Title: Mus musculus Hps4 (BLOC-3 complex member HPS4)

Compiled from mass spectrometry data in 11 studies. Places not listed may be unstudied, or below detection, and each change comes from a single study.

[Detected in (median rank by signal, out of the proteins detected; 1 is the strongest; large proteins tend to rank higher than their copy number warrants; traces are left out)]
MIN6 cells  #2200 of 8300 (1 study)
microglia  #3800 of 6300 (5 studies, 3300 to 4600)

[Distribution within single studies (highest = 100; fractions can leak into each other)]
microglia 100, cultured microglia 8, BV-2 cells 6

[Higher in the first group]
hepatocyte Tsc1 knockout vs wild type, in livers of adult female mice after 24 h fasting: 1.5x (n=4)

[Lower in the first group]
Compound 27 Elovl1 inhibitor (5 days) vs vehicle, in cytoplasmic fraction of bone marrow cells from INR leukemic mice co-cultured with bone marrow endothelial cells: 1.7x (n=3)

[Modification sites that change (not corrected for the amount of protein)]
S478 phosphorylation (Q99KG7): dexamethasone vs untreated, both insulin-stimulated, in mouse 3T3-L1 adipocytes differentiated in culture: 1.7x lower (n=4)
S478 phosphorylation (Q99KG7): dexamethasone vs untreated, both unstimulated, in mouse 3T3-L1 adipocytes differentiated in culture: 1.7x lower (n=4)
S478 phosphorylation (Q99KG7): 1 h of epiblast-like cell induction vs untreated, in mouse embryonic stem cells (E14TG2a) differentiated towards epiblast-like cells: 3.3x higher (n=4)
S478 phosphorylation (Q99KG7): 32 °C vs 37 °C, both in 350 mOsm/l medium, in quiescent primary lung fibroblasts from mice, grown to confluence in culture: 1.5x higher (n=2)
S482 phosphorylation (Q99KG7): insulin (100 nM, 10 min) vs no insulin, in control cells, in mouse 3T3-L1 adipocytes differentiated in culture: 1.9x higher (n=6)
S482 phosphorylation (Q99KG7): dexamethasone vs untreated, both insulin-stimulated, in mouse 3T3-L1 adipocytes differentiated in culture: 1.8x lower (n=4)
S482 phosphorylation (Q99KG7): antimycin A vs untreated, both insulin-stimulated, in mouse 3T3-L1 adipocytes differentiated in culture: 1.6x lower (n=4)
S482 phosphorylation (Q99KG7): dexamethasone vs untreated, both unstimulated, in mouse 3T3-L1 adipocytes differentiated in culture: 2.7x lower (n=4)